Title: spo15, Sporulation-specific protein 15 in Schizosaccharomyces pombe

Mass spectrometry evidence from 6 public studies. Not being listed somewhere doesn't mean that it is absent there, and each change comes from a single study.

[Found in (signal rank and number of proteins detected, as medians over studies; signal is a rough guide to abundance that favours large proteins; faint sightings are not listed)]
cultured cells	#390 of 1800 (4 studies, 41 to 630)

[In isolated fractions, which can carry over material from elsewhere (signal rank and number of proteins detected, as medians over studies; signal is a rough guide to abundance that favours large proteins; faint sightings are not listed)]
cultured cells, culture medium	#360 of 2800 (1 study)

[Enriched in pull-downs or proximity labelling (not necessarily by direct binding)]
anti-GFP pull-downs from Schizosaccharomyces pombe cells; Epe1ΔN150-GFP pull-down vs untagged control: quantified only in Epe1ΔN150-GFP (n=3)